Knstrn Small kinetochore-associated protein, Mus musculus [Q9D9Z1]

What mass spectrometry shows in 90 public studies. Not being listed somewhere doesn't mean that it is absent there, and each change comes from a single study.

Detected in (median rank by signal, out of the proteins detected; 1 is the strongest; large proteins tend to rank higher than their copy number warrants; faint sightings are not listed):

- MII oocytes: rank 1600 of 5200 (3 studies, 1500 to 2400)
- full-grown oocytes: rank 1300 of 3200 (2 studies, 1100 to 1400)
- B16-F10 cells: rank 2300 of 7400 (1 study)
- late 1-cell embryo: rank 2200 of 5200 (2 studies, 1500 to 2800)
- mini-oocytes: rank 2300 of 6000 (1 study)
- 1-cell embryo: rank 1500 of 2500 (1 study)
- neuroblastoma tumor: rank 2900 of 8200 (2 studies, 2300 to 3500)
- late 2-cell embryo: rank 2300 of 5200 (2 studies, 1700 to 3000)
- 2-cell embryo: rank 1500 of 2200 (1 study)
- MEF cells: rank 2400 of 5100 (1 study)
- embryonic fibroblasts: rank 2800 of 6800 (11 studies, middle half 2500 to 4000)
- E0771 cells: rank 2700 of 6000 (1 study)
- Ba/F3 cells: rank 2600 of 5300 (2 studies, 2500 to 2800)
- lung adenocarcinoma cells: rank 2800 of 5500 (1 study)
- blood progenitor cells: rank 3400 of 8300 (1 study)
- retinal progenitor cells: rank 2700 of 4700 (1 study)
- T cells: rank 3400 of 7400 (1 study)
- NIH-3T3 cells: rank 3300 of 6800 (3 studies, 2600 to 3800)
- testis: rank 3100 of 5500 (4 studies, 1600 to 3400)
- round spermatids: rank 3100 of 5200 (1 study)
- cytotoxic T cells: rank 3400 of 6000 (1 study)
- bone marrow monocytes: rank 2900 of 4200 (1 study)
- bone marrow inflammatory monocytes: rank 3700 of 6700 (1 study)
- CD8+ T cells: rank 4000 of 7700 (3 studies, 3400 to 4400)
- small cell lung cancer cells: rank 3500 of 5700 (1 study)
- embryonic stem cells: rank 3500 of 5700 (12 studies, middle half 3200 to 3800)
- embryo head: rank 4000 of 7400 (1 study)
- CD4+ T cells: rank 3700 of 6100 (3 studies, 3400 to 3800)
- head: rank 3700 of 5800 (1 study)
- gastruloids: rank 3600 of 5500 (1 study)
- mIMCD3 cells: rank 3600 of 5400 (1 study)
- MutuDC cells: rank 4000 of 6400 (1 study)
- BV-2 cells: rank 3900 of 6200 (3 studies, 2700 to 4900)
- lymph node T cells: rank 4200 of 7000 (1 study)
- immortalized bone marrow-derived macrophages: rank 4000 of 6300 (1 study)
- pluripotent stem cells: rank 4300 of 7000 (1 study)
- pancreatic cancer cells: rank 4400 of 7100 (1 study)
- spleen: rank 4800 of 8300 (2 studies, 4100 to 5500)
- bone marrow: rank 4600 of 7600 (2 studies, 3900 to 5300)
- Th2 cells: rank 4500 of 7200 (2 studies, 4400 to 4600)
- muscle stem cells: rank 4400 of 6900 (1 study)
- somites: rank 4700 of 7500 (1 study)
- anterior presomitic mesoderm: rank 4900 of 7500 (1 study)
- posterior presomitic mesoderm: rank 4900 of 7400 (1 study)
- thymus: rank 5300 of 8000 (1 study)
- bone marrow-derived macrophages: rank 5200 of 7800 (1 study)
- Hepa 1-6 cells: rank 5400 of 7800 (1 study)
- hepatoma cells: rank 5800 of 8600 (1 study)

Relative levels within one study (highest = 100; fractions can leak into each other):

- MII oocytes 100, late 1-cell embryo 99, late 2-cell embryo 79, 4-cell embryo 72, down to blastocyst 26
- fractions of neural stem cells: cytosol 100, whole 83, nucleus 36

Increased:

- anti-IgM (40 h) vs naive — B cells purified from lymph nodes of adult C57BL/6 mice — quantified only in IgM (n=3)
- anti-IgM + anti-CD40 (40 h) vs naive — B cells purified from lymph nodes of adult C57BL/6 mice — quantified only in IgM + CD40 (n=3)
- anti-IgM + anti-CD40 + IL-4 (40 h) vs naive — B cells purified from lymph nodes of adult C57BL/6 mice — quantified only in IgM + CD40 + IL-4 (n=3)
- anti-IgM + IL-4 (40 h) vs naive — B cells purified from lymph nodes of adult C57BL/6 mice — quantified only in IgM + IL-4 (n=3)
- G2 and M phase vs late G1 phase — activated OT-1 CD8 T cells expanded in culture from mouse lymph nodes, fixed and sorted by cell cycle phase — 1.6-fold (n=3)
- CD3/CD28 stimulation for 48 h vs not stimulated, Foxk1 knockout — CD8+ T cells from wild-type mice — quantified only in KO 48 h (n=4)
- 24 h of epiblast-like cell induction vs untreated — mouse embryonic stem cells (E14TG2a) differentiated towards epiblast-like cells — 1.8-fold (n=4)
- 72 h of epiblast-like cell induction vs untreated — mouse embryonic stem cells (E14TG2a) differentiated towards epiblast-like cells — 1.6-fold (n=4)
- 2iL to serum/LIF for 1 day vs 2iL — mouse E14Tg2a embryonic stem cells — quantified only in SL day 1 (n=3)
- IgE and IL-33 vs untreated — cultured primary mouse mast cells — 2.1-fold (n=4)
- IL-4 and IL-33 vs untreated — cultured primary mouse mast cells — 1.6-fold (n=4)
- postnatal day 15 vs day 10 — oocytes isolated from mouse ovaries — 3-fold (n=6)

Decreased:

- 8-cell embryo vs 4-cell embryo — mouse oocytes and preimplantation embryos — 1.9-fold (n=3)
- TLR9 ligand added vs none, in wild-type B cells stimulated with anti-IgM and anti-CD40 — splenic CD23+ B cells from mice, purified and stimulated in vitro — 2.1-fold (n=4)
- TLR9 ligand added vs none, in Rock1 knockout B cells stimulated with anti-IgM and anti-CD40 — splenic CD23+ B cells from mice, purified and stimulated in vitro — 2-fold (n=4)
- quizartinib (24 h) vs untreated — mouse Ba/F3 cells expressing FLT3-ITD with the insertion in the juxtamembrane domain — 2.4-fold (n=4)
- CD3/CD28 activation for 24 h vs non-stimulated, empty vector — primary CD4+ T cells from mice transduced with an empty vector — 1.7-fold (n=4)
- CD3/CD28 activation for 48 h vs non-stimulated, empty vector — primary CD4+ T cells from mice transduced with an empty vector — 1.6-fold (n=4)
- Ctu1 knockout vs control, both with 50 nM rapamycin — mouse EPP2 pancreatic cancer cells with doxycycline-induced Cas9 — 1.9-fold (n=5)
- Elp3 knockout vs control, both with 50 nM rapamycin — mouse EPP2 pancreatic cancer cells with doxycycline-induced Cas9 — 2.4-fold (n=5)
- 50 nM rapamycin (40 h) vs DMSO in Ctu1 knockout cells — mouse EPP2 pancreatic cancer cells with doxycycline-induced Cas9 — 2-fold (n=5)
- 50 nM rapamycin (40 h) vs DMSO in Elp3 knockout cells — mouse EPP2 pancreatic cancer cells with doxycycline-induced Cas9 — 2.1-fold (n=5)
- Mycobacterium tuberculosis infection (MOI 5, 24 h) vs uninfected — J774.2 mouse macrophage cells — 2.5-fold (n=3)
- osmotic stress (sucrose 450 mosm/L, 24 h) vs control medium, both mock transfected — mouse embryonic fibroblast (MEF) cells — 2.5-fold (n=5)
- osmotic stress (sucrose 450 mosm/L, 24 h) vs control medium, both Bpgm knockdown — mouse embryonic fibroblast (MEF) cells — 2-fold (n=5)
- 4F mini-oocytes (day 21) vs in vivo fully grown oocytes — oocyte-like cells (mini-oocytes) induced in culture from mouse embryonic stem cells vs fully grown oocytes collected from ovaries of mice — 3.4-fold (n=3)
- 8F mini-oocytes (day 21) vs in vivo fully grown oocytes — oocyte-like cells (mini-oocytes) induced in culture from mouse embryonic stem cells vs fully grown oocytes collected from ovaries of mice — 4.4-fold (n=3)
- CpG vs mock — MutuDC dendritic cell line from mouse — 4.1-fold (n=3)
- E15.5 vs E14 — neocortex lysate of CD-1 mice — 3-fold (n=3)
- LPS vs untreated, in ROSA control knockout cells — RAW264.7-Dox-Cas9 mouse macrophage cells with Cas9 induced by doxycycline — 2.6-fold (n=3)
- 4 weeks vs 1 week of age — spleen of C57BL/6J mice — 2.4-fold (n=10)
- 8 weeks vs 4 weeks of age — spleen of C57BL/6J mice — 1.9-fold (n=10)
- Mov10l1 conditional knockout vs littermate control — testes of adult mice — 22-fold (n=5)
- NHWD870 (4 mg/kg, 3 weeks) vs untreated — testis of six-week-old male C57 mice — 2.5-fold (n=3)

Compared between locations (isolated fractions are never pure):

- nucleus vs whole cell input — mouse neural stem cells — 2.2-fold lower (n=4)
- nucleus vs cytosol — mouse neural stem cells — 2.7-fold lower (n=4)